== Polar metabolites in interstitial fluid of subcutaneous pancreatic ductal adenocarcinoma in mice ==

Mouse pancreatic ductal adenocarcinoma cells were grown as subcutaneous transplants, and interstitial fluid was collected from the tumors by centrifugation. Comparing these with tumors growing in the pancreas shows how anatomical site shapes the nutrients available to tumors. Concentrations were measured by HILIC LC-MS in positive ion mode against standards.

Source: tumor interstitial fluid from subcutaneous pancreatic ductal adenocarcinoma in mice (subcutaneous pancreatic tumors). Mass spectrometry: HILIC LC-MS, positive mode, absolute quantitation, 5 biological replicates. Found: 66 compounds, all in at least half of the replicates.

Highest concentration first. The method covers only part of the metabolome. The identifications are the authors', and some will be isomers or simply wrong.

Compound,Found in
Glycine,5/5
Alanine,5/5
Glutamine,5/5
Serine,5/5
Ornithine,5/5
Leucine,5/5
Threonine,5/5
Lysine,5/5
Valine,5/5
Isoleucine,5/5
Proline,5/5
Asparagine,5/5
Phosphocreatine,5/5
Choline,5/5
Phosphocholine,5/5
Tyrosine,5/5
Phenylalanine,5/5
Hypotaurine,5/5
Histidine,5/5
Arginine,5/5
Cystine,5/5
Glutathione disulfide,5/5
Methionine,5/5
Tryptophan,5/5
Glycerol 3-phosphate,5/5
Citrulline,5/5
Betaine,5/5
Urocanic acid,5/5
Glycerophosphocholine,5/5
Carnitine,5/5
Hypoxanthine,5/5
Cytidine,5/5
Nicotinamide,5/5
Cystathionine,5/5
Aminoadipic acid,5/5
Creatinine,5/5
N-Acetylaspartic acid,5/5
CDP-choline,5/5
CAR 2:0,5/5
UMP,5/5
Deoxycytidine,5/5
"Fructose 1,6-bisphosphate",5/5
IMP,5/5
beta-Alanine,5/5
Inosine,5/5
Carnosine,5/5
Methionine sulfoxide,5/5
Picolinic acid,5/5
Sarcosine,5/5
Dimethylarginine,5/5
CMP,5/5
Pantothenic acid,5/5
Riboflavin,5/5
Phosphoserine,5/5
GABA,5/5
Pipecolic acid,5/5
dATP,5/5
Guanidoacetic acid,5/5
Indolelactic acid,5/5
Kynurenine,5/5
N-Acetylglutamic acid,5/5
Biotin,5/5
N6-Acetyllysine,5/5
gamma-Glutamylalanine,3/5
S-Adenosylhomocysteine,5/5
Coenzyme A,3/5

Glycine is the most abundant metabolite, ahead of alanine and glutamine, and serine ranks fourth. Arginine is measurable, and urocanic acid is relatively prominent. Phosphocreatine ranks lower than in the lung and in-pancreas tumor fluids of this study.